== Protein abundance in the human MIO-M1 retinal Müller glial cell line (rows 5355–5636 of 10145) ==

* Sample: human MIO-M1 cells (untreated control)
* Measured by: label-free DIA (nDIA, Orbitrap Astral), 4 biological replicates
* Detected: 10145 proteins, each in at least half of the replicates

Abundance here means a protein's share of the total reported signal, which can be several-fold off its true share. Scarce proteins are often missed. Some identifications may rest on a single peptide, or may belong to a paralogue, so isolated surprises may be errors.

* ETV6 — 13 ppm
* ANKS1A — 13 ppm
* SLC35E1 — 13 ppm
* NECTIN3 — 13 ppm
* ORC6 — 13 ppm
* TMEM41A — 13 ppm
* SMG6 — 13 ppm
* OXNAD1 — 13 ppm
* MTMR10 — 13 ppm
* PHC3 — 13 ppm
* CDC20 — 13 ppm
* ARHGEF10L — 13 ppm
* LETMD1 — 13 ppm
* C1orf50 — 13 ppm
* ISCA2 — 13 ppm
* RIOK1 — 13 ppm
* MRPS24 — 13 ppm
* SVIP — 13 ppm
* GMPR — 13 ppm
* UQCRH — 13 ppm
* SKIC2 — 13 ppm
* INTS6 — 13 ppm
* SIRT1 — 13 ppm
* LRRC8D — 13 ppm
* MAPDA — 13 ppm
* SELENOS — 13 ppm
* FPGT — 13 ppm
* CUX2 — 13 ppm
* GPSM1 — 13 ppm
* CDYL — 13 ppm
* EVI2A — 13 ppm
* RAB24 — 13 ppm
* EPB41L1 — 13 ppm
* EML1 — 13 ppm
* CLIC3 — 13 ppm
* DPH2 — 13 ppm
* TECPR1 — 13 ppm
* DYM — 13 ppm
* KLHL22 — 13 ppm
* PARP9 — 13 ppm
* EOGT — 13 ppm
* KNOP1 — 13 ppm
* PLCD3 — 13 ppm
* MED27 — 13 ppm
* GET1 — 13 ppm
* AP4E1 — 13 ppm
* HIRA — 13 ppm
* AKAP8L — 13 ppm
* BBX — 13 ppm
* RRP8 — 13 ppm
* SBF1 — 13 ppm
* USP34 — 13 ppm
* TTC17 — 13 ppm
* FANCD2 — 13 ppm
* NCAPD3 — 13 ppm
* MAPK4 — 13 ppm
* AGA — 13 ppm
* CNNM3 — 13 ppm
* CSNK1G1 — 13 ppm
* CARNMT1 — 13 ppm
* CBX4 — 13 ppm
* IFT122 — 13 ppm
* METTL15 — 13 ppm
* ZER1 — 13 ppm
* HSPA6 — 13 ppm
* PDCD2 — 13 ppm
* C6orf47 — 13 ppm
* RSL24D1 — 13 ppm
* ROR1 — 13 ppm
* TOX3 — 13 ppm
* SLC7A6 — 13 ppm
* GATB — 13 ppm
* TSTD1 — 13 ppm
* CRTC2 — 13 ppm
* WDR45 — 13 ppm
* CDH4 — 13 ppm
* NBEAL1 — 13 ppm
* SKA1 — 13 ppm
* ARL6IP6 — 13 ppm
* CDCA5 — 13 ppm
* DTNBP1 — 13 ppm
* LPGAT1 — 13 ppm
* NRBF2 — 13 ppm
* CD82 — 13 ppm
* CKAP2 — 13 ppm
* MED29 — 13 ppm
* PPP1R3D — 13 ppm
* QPRT — 13 ppm
* GPATCH8 — 13 ppm
* MICALL2 — 13 ppm
* SIPA1L1 — 13 ppm
* C1GALT1 — 13 ppm
* RNASEH1 — 13 ppm
* PTPRK — 13 ppm
* ADAM12 — 13 ppm
* EEF1AKMT2 — 13 ppm
* NRP2 — 13 ppm
* HELZ — 13 ppm
* AP5Z1 — 13 ppm
* PDZRN3 — 13 ppm
* KATNA1 — 13 ppm
* ATF7 — 13 ppm
* ZNF830 — 13 ppm
* TDRD7 — 13 ppm
* UBB/UBC — 13 ppm
* PANK2 — 13 ppm
* INO80C — 13 ppm
* HELZ2 — 13 ppm
* ERCC1 — 13 ppm
* B3GLCT — 13 ppm
* ATG2B — 13 ppm
* ELP5 — 13 ppm
* SOX9 — 13 ppm
* PHAF1 — 13 ppm
* KCNAB2 — 13 ppm
* IFT22 — 13 ppm
* UBL7 — 13 ppm
* HPS6 — 13 ppm
* CA13 — 13 ppm
* AUH — 13 ppm
* LAGE3 — 13 ppm
* MTERF4 — 13 ppm
* PLSCR1 — 13 ppm
* KIF7 — 13 ppm
* NCOA6 — 13 ppm
* SLC27A3 — 13 ppm
* DYRK1B — 13 ppm
* MBOAT2 — 13 ppm
* PEX6 — 13 ppm
* DGLUCY — 13 ppm
* HMCN1 — 13 ppm
* MCL1 — 13 ppm
* USP16 — 13 ppm
* BRD2 — 13 ppm
* PTCD1 — 13 ppm
* RBBP6 — 13 ppm
* MAST2 — 13 ppm
* DAB2IP — 13 ppm
* KDM1B — 13 ppm
* SKIC3 — 13 ppm
* KRT81 — 13 ppm
* SLC5A3 — 13 ppm
* LYRM4 — 12 ppm
* TRMT61B — 12 ppm
* HSPG2 — 12 ppm
* PXK — 12 ppm
* MED10 — 12 ppm
* LPIN1 — 12 ppm
* SGCE — 12 ppm
* TMEM168 — 12 ppm
* DOK1 — 12 ppm
* EHMT1 — 12 ppm
* RASGRP1 — 12 ppm
* BTG3 — 12 ppm
* TRIM38 — 12 ppm
* ZMYM3 — 12 ppm
* PLCB4 — 12 ppm
* RASA3 — 12 ppm
* FAM168A — 12 ppm
* RGS10 — 12 ppm
* WDR41 — 12 ppm
* CAMK1D — 12 ppm
* LGALSL — 12 ppm
* POLE — 12 ppm
* ACSF3 — 12 ppm
* LPCAT4 — 12 ppm
* RAPGEF6 — 12 ppm
* SMIM12 — 12 ppm
* FBN1 — 12 ppm
* MID1 — 12 ppm
* NSL1 — 12 ppm
* TSEN54 — 12 ppm
* PBX2 — 12 ppm
* TMEM177 — 12 ppm
* TAF6 — 12 ppm
* TBC1D2B — 12 ppm
* TNS2 — 12 ppm
* ATRN — 12 ppm
* C15orf40 — 12 ppm
* IFRD2 — 12 ppm
* GTF2A1L — 12 ppm
* ZNF579 — 12 ppm
* GRAMD2B — 12 ppm
* PTS — 12 ppm
* MED9 — 12 ppm
* CCDC88A — 12 ppm
* RIOX1 — 12 ppm
* FAM118B — 12 ppm
* PLPP1 — 12 ppm
* GATC — 12 ppm
* TUT4 — 12 ppm
* TTYH3 — 12 ppm
* YAF2 — 12 ppm
* PLCD1 — 12 ppm
* RPUSD2 — 12 ppm
* AURKA — 12 ppm
* DNMT3A — 12 ppm
* SYT1 — 12 ppm
* PFKFB4 — 12 ppm
* HLCS — 12 ppm
* ABCC3 — 12 ppm
* CNEP1R1 — 12 ppm
* MRFAP1 — 12 ppm
* KRT13 — 12 ppm
* KATNAL1 — 12 ppm
* CHAF1A — 12 ppm
* RBIS — 12 ppm
* CCDC91 — 12 ppm
* MYH1 — 12 ppm
* SMCR8 — 12 ppm
* NACAD — 12 ppm
* OSBPL6 — 12 ppm
* TMEM135 — 12 ppm
* LMBR1 — 12 ppm
* MIA2 — 12 ppm
* NSD3 — 12 ppm
* KRT35 — 12 ppm
* CEP290 — 12 ppm
* ZNF22 — 12 ppm
* POP7 — 12 ppm
* DIPK1A — 12 ppm
* SEMA3C — 12 ppm
* BRAF — 12 ppm
* C19orf53 — 12 ppm
* UQCC6 — 12 ppm
* STARD13 — 12 ppm
* SMARCAD1 — 12 ppm
* SLIT1 — 12 ppm
* MSRB3 — 12 ppm
* ACOX3 — 12 ppm
* DCLK3 — 12 ppm
* BRD7 — 12 ppm
* EP400 — 12 ppm
* DPP4 — 12 ppm
* TTN — 12 ppm
* NEU2 — 12 ppm
* ABCB8 — 12 ppm
* CERCAM — 12 ppm
* SELENOO — 12 ppm
* OMA1 — 12 ppm
* EPHB2 — 12 ppm
* NAA16 — 12 ppm
* RINT1 — 12 ppm
* NAXD — 12 ppm
* NSRP1 — 12 ppm
* CELSR1 — 12 ppm
* EXT2 — 12 ppm
* KMT2B — 12 ppm
* BAZ1A — 12 ppm
* SLC11A2 — 12 ppm
* TRPT1 — 12 ppm
* SORCS2 — 12 ppm
* COA4 — 12 ppm
* BCL7C — 12 ppm
* HDHD3 — 12 ppm
* ATP9A — 12 ppm
* GNA12 — 12 ppm
* SPPL2B — 12 ppm
* CENPH — 12 ppm
* SHPRH — 12 ppm
* TNIP1 — 12 ppm
* MRPS21 — 12 ppm
* SPATA20 — 12 ppm
* PDE5A — 12 ppm
* METTL2B — 12 ppm
* VPS8 — 12 ppm
* WDFY3 — 12 ppm
* RNF123 — 12 ppm
* TAPT1 — 12 ppm
* MAN2B2 — 12 ppm
* DUS3L — 12 ppm
* SYS1 — 12 ppm
* ACE — 12 ppm
* ANKRD52 — 12 ppm
* KCTD5 — 12 ppm
* PDPK1 — 12 ppm
* CENPX — 12 ppm
* IRS1 — 12 ppm
* MRPL30 — 12 ppm
* ZDHHC3 — 12 ppm
* MARK3 — 12 ppm
* MKLN1 — 12 ppm